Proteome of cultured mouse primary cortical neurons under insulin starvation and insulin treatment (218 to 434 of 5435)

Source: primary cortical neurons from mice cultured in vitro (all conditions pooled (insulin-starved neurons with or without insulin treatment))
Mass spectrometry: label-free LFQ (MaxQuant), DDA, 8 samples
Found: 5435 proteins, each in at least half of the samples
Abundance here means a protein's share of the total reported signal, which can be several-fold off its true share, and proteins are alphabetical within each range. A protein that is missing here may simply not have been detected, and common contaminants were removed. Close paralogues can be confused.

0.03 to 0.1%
Gene name	Accession
Aars1	Q8BGQ7
Abracl	Q4KML4
Acaa1a	Q921H8
Acaca	Q5SWU9
Acadsb	Q9DBL1
Acly	Q3V117
Adh5	P28474
Afdn	Q9QZQ1
Agk	Q9ESW4
Ahcy	P50247
Ahcyl1	Q80SW1
Ahsa1	Q8BK64
Aldh2	P47738
Aldoa	P05064
Alyref	O08583
Ap2a1	P17426
Ap2a2	P17427
Arhgdia	Q99PT1
Arl3	Q9WUL7
Arpc1a	Q9R0Q6
Atp1b1	P14094
Atp5f1c	Q91VR2
Atp5f1d	Q9D3D9
Atp5if1	O35143
Atp5me	Q06185
Atp5pb	Q9CQQ7
Atp5pf	P97450
Atp6v0d1	P51863
Atp6v1h	Q8BVE3
Atxn10	P28658
Calr	P14211
Cand1	Q6ZQ38
Cap1	P40124
Casp3	P70677
Cat	P24270
Cbx5	Q61686
Cd47	Q61735
Cdh13	Q9WTR5
Cdh2	P15116
Cds2	Q99L43
Celf2	Q9Z0H4
Cenpv	Q9CXS4
Cmpk1	Q9DBP5
Cntn1	P12960
Coro1c	Q9WUM4
Cotl1	Q9CQI6
Cox4i1	P19783
Cox5a	P12787
Cxadr	P97792
Cyc1	Q9D0M3
Ddx5	Q61656
Dhx15	O35286
Dlat	Q8BMF4
Dlst	Q9D2G2
Dnaja2	Q9QYJ0
Dynll1	P63168
Dynlrb1	P62627
Dynlt1	P51807
Eef1a2	P62631
Eef1b	O70251
Eef1g	Q9D8N0
Eftud2	O08810
Eif2s3x	Q9Z0N1
Eif5a	P63242
Ergic2	Q9CR89
Erh	P84089
Erlin2	Q8BFZ9
Etfa	Q99LC5
Fabp7	P51880
Fh	P97807
Fus	P56959
G3bp2	P97379
Gdpd1	Q9CRY7
Gnas	P63094
Gnb2	P62880
Got2	P05202
Gpi	P06745
Gsk3b	Q9WV60
H1-1	P43275
H3c2	P84228
Hadha	Q8BMS1
Hk1	P17710
Hmgb1	P63158
Hmgb2	P30681
Hnrnpc	Q9Z204
Hnrnpdl	D3YTQ3
Hnrnpf	Q9Z2X1
Hnrnph2	P70333
Hnrnpm	Q9D0E1
Hnrnpr	Q8VHM5
Hspa4	Q61316
Hspe1	Q64433
Hyou1	Q9JKR6
Idh2	P54071
Idh3b	Q91VA7
Idh3g	P70404
Ilf2	Q9CXY6
Immt	Q8CAQ8
Ipo5	Q8BKC5
Jpt1	P97825
Kif5c	P28738
Klc1	O88447
Lama1	P19137
Ldha	P06151
Ldhb	P16125
Lrpprc	Q6PB66
Ly6h	Q9WUC3
Macroh2a2	Q8CCK0
Map1lc3b	Q9CQV6
Mdh1	P14152
Me2	Q99KE1
Mgst3	Q9CPU4
Mtch2	Q791V5
Myh10	Q61879
Myo5a	Q99104
Nap1l1	P28656
Nap1l4	Q78ZA7
Ndufa10	Q99LC3
Ndufa9	Q9DC69
Ndufb10	Q9DCS9
Ndufs1	Q91VD9
Ndufv1	Q91YT0
Nln	Q91YP2
Nme1	P15532
Nono	Q99K48
Nsdhl	Q9R1J0
Obscn	A2AAJ9
Ogdh	Q60597
Ola1	Q9CZ30
P4hb	P09103
Pafah1b3	Q61205
Park7	Q99LX0
Pcbp2	Q61990
Pcdh17	E9PXF0
Pgk1	P09411
Pgrmc1	O55022
Phb2	O35129
Pkp4	Q68FH0
Ppp1r12a	Q9DBR7
Ppp2cb	P62715
Prdx5	P99029
Prkar2b	P31324
Prpf8	Q99PV0
Psma2	P49722
Psmb7	P70195
Psmc6	P62334
Psmd12	Q9D8W5
Psmd2	Q8VDM4
Psmd7	P26516
Psph	Q99LS3
Ptma	P26350
Ptrh2	Q8R2Y8
Rab1b	Q9D1G1
Rab4a	P56371
Rab5c	P35278
Rab7a	P51150
Rac1/Rac2	P63001
Rack1	P68040
Rbm3	O89086
Rbmxl1	Q91VM5
Rpl10/Rpl10l	Q6ZWV3
Rpl13	P47963
Rpl18	P35980
Rpl22	P67984
Rpl23a	P62751
Rpl7	P14148
Rpl8	P62918
Rpl9	P51410
Rpn2	Q9DBG6
Rps15	P62843
Rps15a	P62245
Rps18	P62270
Rps20	P60867
Rps21	Q9CQR2
Rps24	P62849
Rps8	P62242
Rps9	Q6ZWN5
Rtcb	Q99LF4
Scarb2	O35114
Sdha	Q8K2B3
Sdhb	Q9CQA3
Sec61g	P60060
Septin7	E9Q1G8
Serbp1	Q9CY58
Sfxn1	Q99JR1
Slc25a11	Q9CR62
Slc3a2	P10852
Snrpd1	P62315
Sod1	P08228
Sod2	P09671
Srsf1	Q6PDM2
Srsf2	Q62093
Srsf3	P84104
Ssb	P32067
Stat1	P42225
Suclg1	Q9WUM5
Tfam	P40630
Tmx4	Q8C0L0
Tomm22	Q9CPQ3
Top2b	Q64511
Tpi1	P17751
Tpm3	P21107
Tpt1	P63028
Tufm	Q8BFR5
Txn	P10639
U2af1	Q9D883
U2af2	P26369
Ube2l3	P68037
Uqcrc2	Q9DB77
Usp5	P56399
Vamp2	P63044
Vapa	Q9WV55
Vdac2	Q60930
Vdac3	Q60931
Vps35	Q9EQH3
Wars1	P32921
Ybx1	P62960